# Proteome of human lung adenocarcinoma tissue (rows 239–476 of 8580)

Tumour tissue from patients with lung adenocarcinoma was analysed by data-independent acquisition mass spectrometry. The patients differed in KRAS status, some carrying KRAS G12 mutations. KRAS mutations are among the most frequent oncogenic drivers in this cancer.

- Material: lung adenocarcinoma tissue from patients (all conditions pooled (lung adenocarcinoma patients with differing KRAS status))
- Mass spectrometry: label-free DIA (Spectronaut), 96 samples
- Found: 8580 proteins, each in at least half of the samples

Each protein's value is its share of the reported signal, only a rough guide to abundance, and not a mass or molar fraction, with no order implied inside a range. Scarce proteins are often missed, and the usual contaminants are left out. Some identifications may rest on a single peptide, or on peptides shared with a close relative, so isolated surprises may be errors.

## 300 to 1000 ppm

| Gene name | Accession | Name |
| --- | --- | --- |
| ACTN4 | O43707 | Alpha-actinin-4 |
| ACTR2 | P61160 | Actin-related protein 2 |
| ACTR3B | Q9P1U1 | Actin-related protein 3B |
| AGR3 | Q8TD06 | Anterior gradient protein 3 |
| AHNAK | Q09666 | Neuroblast differentiation-associated protein AHNAK |
| AK1 | P00568 | Adenylate kinase isoenzyme 1 |
| AK2 | P54819 | Adenylate kinase 2, mitochondrial |
| AKR1A1 | P14550 | Aldo-keto reductase family 1 member A1 |
| AKR1B1 | P15121 | Aldo-keto reductase family 1 member B1 |
| ALDH1A1 | P00352 | Aldehyde dehydrogenase 1A1 |
| ALDH1A2 | O94788 | Retinal dehydrogenase 2 |
| ALDOC | P09972 | Fructose-bisphosphate aldolase C |
| ANP32A | P39687 | Acidic leucine-rich nuclear phosphoprotein 32 family member A |
| ANXA11 | P50995 | Annexin A11 |
| ANXA3 | P12429 | Annexin A3 |
| ANXA4 | P09525 | Annexin A4 |
| ANXA6 | P08133 | Annexin A6 |
| APMAP | Q9HDC9 | Adipocyte plasma membrane-associated protein |
| ARF4 | P18085 | ADP-ribosylation factor 4 |
| ARHGDIA | P52565 | Rho GDP-dissociation inhibitor 1 |
| ARPC2 | O15144 | Actin-related protein 2/3 complex subunit 2 |
| ARPC4 | P59998 | Actin-related protein 2/3 complex subunit 4 |
| ARPC5 | O15511 | Actin-related protein 2/3 complex subunit 5 |
| ATP1A1 | P05023 | Sodium/potassium-transporting ATPase subunit alpha-1 |
| ATP5F1C | P36542 | ATP synthase F(1) complex subunit gamma, mitochondrial |
| ATP5MF | P56134 | ATP synthase F(0) complex subunit f, mitochondrial |
| ATP5PO | P48047 | ATP synthase peripheral stalk subunit OSCP, mitochondrial |
| BLVRA | P53004 | Biliverdin reductase A |
| C4A | P0C0L4 | Complement C4-A |
| CALU | O43852 | Calumenin |
| CAP1 | Q01518 | Adenylyl cyclase-associated protein 1 |
| CAPN1 | P07384 | Calpain-1 catalytic subunit |
| CAPNS1 | P04632 | Calpain small subunit 1 |
| CAPNS2 | Q96L46 | Calpain small subunit 2 |
| CAPZB | P47756 | F-actin-capping protein subunit beta |
| CAVIN1 | Q6NZI2 | Caveolae-associated protein 1 |
| CBR1 | P16152 | Carbonyl reductase [NADPH] 1 |
| CCT4 | P50991 | T-complex protein 1 subunit delta |
| CD59 | P13987 | CD59 glycoprotein |
| CD74 | P04233 | HLA class II histocompatibility antigen gamma chain |
| CEACAM5 | P06731 | Cell adhesion molecule CEACAM5 |
| CEACAM6 | P40199 | Cell adhesion molecule CEACAM6 |
| CKB | P12277 | Creatine kinase B-type |
| CLU | P10909 | Clusterin |
| CNDP2 | Q96KP4 | Cytosolic non-specific dipeptidase |
| COL6A1 | P12109 | Collagen alpha-1(VI) chain |
| COPA | P53621 | Coatomer subunit alpha |
| COPB2 | P35606 | Coatomer subunit beta' |
| CORO1A | P31146 | Coronin-1A |
| COX4I1 | P13073 | Cytochrome c oxidase subunit 4 isoform 1, mitochondrial |
| COX5B | P10606 | Cytochrome c oxidase subunit 5B, mitochondrial |
| COX6C | P09669 | Cytochrome c oxidase subunit 6C |
| COX7A2 | P14406 | Cytochrome c oxidase subunit 7A2, mitochondrial |
| CRIP1 | P50238 | Cysteine-rich protein 1 |
| CRYZ | Q08257 | Quinone oxidoreductase |
| CSTB | P04080 | Cystatin-B |
| CTSC | P53634 | Dipeptidyl peptidase 1 |
| CTSE | P14091 | Cathepsin E |
| CTSG | P08311 | Cathepsin G |
| CTSZ | Q9UBR2 | Cathepsin Z |
| CYB5R3 | P00387 | NADH-cytochrome b5 reductase 3 |
| DARS1 | P14868 | Aspartate--tRNA ligase, cytoplasmic |
| DCN | P07585 | Decorin |
| DDAH2 | O95865 | Putative hydrolase DDAH2 |
| DDX17 | Q92841 | Probable ATP-dependent RNA helicase DDX17 |
| DECR1 | Q16698 | 2,4-dienoyl-CoA reductase [(3E)-enoyl-CoA-producing], mitochondrial |
| DES | P17661 | Desmin |
| DPT | Q07507 | Dermatopontin |
| DPYSL3 | Q14195 | Dihydropyrimidinase-related protein 3 |
| DPYSL5 | Q9BPU6 | Dihydropyrimidinase-related protein 5 |
| DSTN | P60981 | Destrin |
| DYNLRB2 | Q8TF09 | Dynein light chain roadblock-type 2 |
| EEF1B2 | P24534 | Elongation factor 1-beta |
| EEF1G | P26641 | Elongation factor 1-gamma |
| EFTUD2 | Q15029 | 116 kDa U5 small nuclear ribonucleoprotein component |
| EHD4 | Q9H223 | EH domain-containing protein 4 |
| EIF4H | Q15056 | Eukaryotic translation initiation factor 4H |
| EIF5A | P63241 | Eukaryotic translation initiation factor 5A-1 |
| ELAVL4 | P26378 | ELAV-like protein 4 |
| ERP29 | P30040 | Endoplasmic reticulum resident protein 29 |
| ETFB | P38117 | Electron transfer flavoprotein subunit beta |
| ETHE1 | O95571 | Persulfide dioxygenase ETHE1, mitochondrial |
| FABP5 | Q01469 | Fatty acid-binding protein 5 |
| FGB | P02675 | Fibrinogen beta chain |
| FKBP3 | Q00688 | Peptidyl-prolyl cis-trans isomerase FKBP3 |
| FLNB | O75369 | Filamin-B |
| FN1 | P02751 | Fibronectin |
| FUBP1 | Q96AE4 | Far upstream element-binding protein 1 |
| FUS | P35637 | RNA-binding protein FUS |
| GANAB | Q14697 | Neutral alpha-glucosidase AB |
| GDI2 | P50395 | Rab GDP dissociation inhibitor beta |
| GLO1 | Q04760 | Lactoylglutathione lyase |
| GLRX | P35754 | Glutaredoxin-1 |
| GNB2 | P62879 | Guanine nucleotide-binding protein G(I)/G(S)/G(T) subunit beta-2 |
| GPNMB | Q14956 | Transmembrane glycoprotein NMB |
| GPX3 | P22352 | Glutathione peroxidase 3 |
| GSR | P00390 | Glutathione reductase, mitochondrial |
| GSTO1 | P78417 | Glutathione S-transferase omega-1 |
| H1-10 | Q92522 | Histone H1.10 |
| H2AC21 | Q8IUE6 | Histone H2A type 2-B |
| H2BC1 | Q96A08 | Histone H2B type 1-A |
| HADHA | P40939 | Trifunctional enzyme subunit alpha, mitochondrial |
| HBD | P02042 | Hemoglobin subunit delta |
| HINT1 | P49773 | Adenosine 5'-monophosphoramidase HINT1 |
| HLA-B | P01889 | HLA class I histocompatibility antigen, B alpha chain |
| HLA-DQA2 | P01906 | HLA class II histocompatibility antigen, DQ alpha 2 chain |
| HLA-DRA | P01903 | HLA class II histocompatibility antigen, DR alpha chain |
| HMGB1 | P09429 | High mobility group protein B1 |
| HNRNPC | P07910 | Heterogeneous nuclear ribonucleoproteins C1/C2 |
| HNRNPDL | O14979 | Heterogeneous nuclear ribonucleoprotein D-like |
| HNRNPL | P14866 | Heterogeneous nuclear ribonucleoprotein L |
| HNRNPR | O43390 | Heterogeneous nuclear ribonucleoprotein R |
| IDH1 | O75874 | Isocitrate dehydrogenase [NADP] cytoplasmic |
| IER5 | Q5VY09 | Immediate early response gene 5 protein |
| IGHG3 | P01860 | Immunoglobulin heavy constant gamma 3 |
| IGHG4 | P01861 | Immunoglobulin heavy constant gamma 4 |
| IGHV1-18 | A0A0C4DH31 | Immunoglobulin heavy variable 1-18 |
| IGKV3-11 | P04433 | Immunoglobulin kappa variable 3-11 |
| IGKV3-15 | P01624 | Immunoglobulin kappa variable 3-15 |
| IGKV3-20 | P01619 | Immunoglobulin kappa variable 3-20 |
| IGLC3 | P0DOY3 | Immunoglobulin lambda constant 3 |
| IGLV1-47 | P01700 | Immunoglobulin lambda variable 1-47 |
| KATNAL2 | Q8IYT4 | Katanin p60 ATPase-containing subunit A-like 2 |
| KCTD12 | Q96CX2 | BTB/POZ domain-containing protein KCTD12 |
| KHSRP | Q92945 | Far upstream element-binding protein 2 |
| LAMP1 | P11279 | Lysosome-associated membrane glycoprotein 1 |
| LASP1 | Q14847 | LIM and SH3 domain protein 1 |
| LDHB | P07195 | L-lactate dehydrogenase B chain |
| LGALS3BP | Q08380 | Galectin-3-binding protein |
| LMAN2 | Q12907 | Vesicular integral-membrane protein VIP36 |
| LMNB2 | Q03252 | Lamin-B2 |
| LTA4H | P09960 | Leukotriene A-4 hydrolase |
| MACROH2A1 | O75367 | Core histone macro-H2A.1 |
| MAL2 | Q969L2 | Protein MAL2 |
| MAOA | P21397 | Amine oxidase [flavin-containing] A |
| MGST2 | Q99735 | Microsomal glutathione S-transferase 2 |
| MUC1 | P15941 | Mucin-1 |
| MYH11 | P35749 | Myosin-11 |
| MYH9 | P35579 | Myosin-9 |
| NANS | Q9NR45 | N-acetylneuraminate-9-phosphate synthase |
| NCL | P19338 | Nucleolin |
| NDUFA4 | O00483 | Cytochrome c oxidase subunit NDUFA4 |
| NDUFS3 | O75489 | NADH dehydrogenase [ubiquinone] iron-sulfur protein 3, mitochondrial |
| PA2G4 | Q9UQ80 | Proliferation-associated protein 2G4 |
| PABPN1 | Q86U42 | Polyadenylate-binding protein 2 |
| PCBD1 | P61457 | Pterin-4-alpha-carbinolamine dehydratase |
| PCDHGA12 | O60330 | Protocadherin gamma-A12 |
| PDCD6 | O75340 | Programmed cell death protein 6 |
| PDHA1 | P08559 | Pyruvate dehydrogenase E1 component subunit alpha, somatic form, mitochondrial |
| PGLS | O95336 | 6-phosphogluconolactonase |
| PLEC | Q15149 | Plectin |
| POSTN | Q15063 | Periostin |
| POTEKP | Q9BYX7 | Putative beta-actin-like protein 3 |
| PRKCSH | P14314 | Glucosidase 2 subunit beta |
| PSMA1 | P25786 | Proteasome subunit alpha type-1 |
| PSMA4 | P25789 | Proteasome subunit alpha type-4 |
| PSMA6 | P60900 | Proteasome subunit alpha type-6 |
| PSMB1 | P20618 | Proteasome subunit beta type-1 |
| PSME1 | Q06323 | Proteasome activator complex subunit 1 |
| RAB2A | P61019 | Ras-related protein Rab-2A |
| RBMX | P38159 | RNA-binding motif protein, X chromosome |
| RHOC | P08134 | Rho-related GTP-binding protein RhoC |
| RNH1 | P13489 | Ribonuclease inhibitor |
| RPL10A | P62906 | Large ribosomal subunit protein uL1 |
| RPL13A | P40429 | Large ribosomal subunit protein uL13 |
| RPL15 | P61313 | Large ribosomal subunit protein eL15 |
| RPL17 | P18621 | Large ribosomal subunit protein uL22 |
| RPL23A | P62750 | Large ribosomal subunit protein uL23 |
| RPL24 | P83731 | Large ribosomal subunit protein eL24 |
| RPL30 | P62888 | Large ribosomal subunit protein eL30 |
| RPL31 | P62899 | Large ribosomal subunit protein eL31 |
| RPL34 | P49207 | Large ribosomal subunit protein eL34 |
| RPL35 | P42766 | Large ribosomal subunit protein uL29 |
| RPL35A | P18077 | Large ribosomal subunit protein eL33 |
| RPL36 | Q9Y3U8 | Large ribosomal subunit protein eL36 |
| RPL5 | P46777 | Large ribosomal subunit protein uL18 |
| RPL6 | Q02878 | Large ribosomal subunit protein eL6 |
| RPL7 | P18124 | Large ribosomal subunit protein uL30 |
| RPL8 | P62917 | Large ribosomal subunit protein uL2 |
| RPLP2 | P05387 | Large ribosomal subunit protein P2 |
| RPS12 | P25398 | Small ribosomal subunit protein eS12 |
| RPS21 | P63220 | Small ribosomal subunit protein eS21 |
| RPS23 | P62266 | Small ribosomal subunit protein uS12 |
| RPS26 | P62854 | Small ribosomal subunit protein eS26 |
| RPS27L | Q71UM5 | Ribosomal protein eS27-like |
| RPS5 | P46782 | Small ribosomal subunit protein uS7 |
| RPS6 | P62753 | Small ribosomal subunit protein eS6 |
| RPS7 | P62081 | Small ribosomal subunit protein eS7 |
| RRP1 | P56182 | Ribosomal RNA processing protein 1 homolog A |
| S100A8 | P05109 | Protein S100-A8 |
| SAMHD1 | Q9Y3Z3 | Deoxynucleoside triphosphate triphosphohydrolase SAMHD1 |
| SAR1A | Q9NR31 | Small COPII coat GTPase SAR1A |
| SCARB2 | Q14108 | Lysosome membrane protein 2 |
| SELENBP1 | Q13228 | Methanethiol oxidase |
| SEPTIN2 | Q15019 | Septin-2 |
| SERPINA3 | P01011 | Alpha-1-antichymotrypsin |
| SERPINB6 | P35237 | Serpin B6 |
| SFTPA2 | Q8IWL1 | Pulmonary surfactant-associated protein A2 |
| SH3BGRL | O75368 | Adapter SH3BGRL |
| SH3BGRL3 | Q9H299 | SH3 domain-binding glutamic acid-rich-like protein 3 |
| SLC25A3 | Q00325 | Solute carrier family 25 member 3 |
| SLC25A4 | P12235 | ADP/ATP translocase 1 |
| SLC25A6 | P12236 | ADP/ATP translocase 3 |
| SNRPD1 | P62314 | Small nuclear ribonucleoprotein Sm D1 |
| SNX2 | O60749 | Sorting nexin-2 |
| SRI | P30626 | Sorcin |
| SRSF1 | Q07955 | Serine/arginine-rich splicing factor 1 |
| SRSF2 | Q01130 | Serine/arginine-rich splicing factor 2 |
| SRSF7 | Q16629 | Serine/arginine-rich splicing factor 7 |
| SSR1 | P43307 | Translocon-associated protein subunit alpha |
| STAT1 | P42224 | Signal transducer and activator of transcription 1-alpha/beta |
| STIP1 | P31948 | Stress-induced-phosphoprotein 1 |
| STOM | P27105 | Stomatin |
| SUB1 | P53999 | Activated RNA polymerase II transcriptional coactivator p15 |
| SYPL1 | Q16563 | Synaptophysin-like protein 1 |
| TMED9 | Q9BVK6 | Transmembrane emp24 domain-containing protein 9 |
| TMEM109 | Q9BVC6 | Voltage-gated monoatomic cation channel TMEM109 |
| TPP1 | O14773 | Tripeptidyl-peptidase 1 |
| TSPO | TSPO |  |
| TST | Q16762 | Thiosulfate sulfurtransferase |
| TUBA3E | Q6PEY2 | Tubulin alpha-3E chain |
| TUBA4A | P68366 | Tubulin alpha-4A chain |
| TUFM | P49411 | Elongation factor Tu, mitochondrial |
| TXN | P10599 | Thioredoxin |
| TXNDC17 | Q9BRA2 | Thioredoxin domain-containing protein 17 |
| UBE2I | P63279 | SUMO-conjugating enzyme UBC9 |
| UBE2N | P61088 | Ubiquitin-conjugating enzyme E2 N |
| UQCRC1 | P31930 | Cytochrome b-c1 complex subunit 1, mitochondrial |
| UQCRFS1 | P47985 | Cytochrome b-c1 complex subunit Rieske, mitochondrial |
| VCL | P18206 | Vinculin |
| VDAC2 | P45880 | Non-selective voltage-gated ion channel VDAC2 |
| WARS1 | P23381 | Tryptophan--tRNA ligase, cytoplasmic |
| XRCC5 | P13010 | X-ray repair cross-complementing protein 5 |
| YWHAG | P61981 | 14-3-3 protein gamma |
| YWHAH | Q04917 | 14-3-3 protein eta |
| YWHAQ | P27348 | 14-3-3 protein theta |

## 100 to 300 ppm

| Symbol | Protein id | Protein name |
| --- | --- | --- |
| ILF3 | Q12906 | Interleukin enhancer-binding factor 3 |
| PGD | P52209 | 6-phosphogluconate dehydrogenase, decarboxylating |